Title: Solute carrier family 25 member 11 (SLC25A11), Felis catus

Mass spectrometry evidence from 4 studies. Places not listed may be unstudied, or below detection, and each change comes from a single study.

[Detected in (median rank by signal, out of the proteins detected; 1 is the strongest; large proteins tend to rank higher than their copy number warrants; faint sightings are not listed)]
heart; no. 180 of 530 (1 study)
skeletal muscle; no. 600 of 2100 (1 study)
renal medulla; no. 700 of 2400 (1 study)
renal cortex; no. 770 of 2600 (1 study)
oocytes; no. 870 of 3200 (1 study)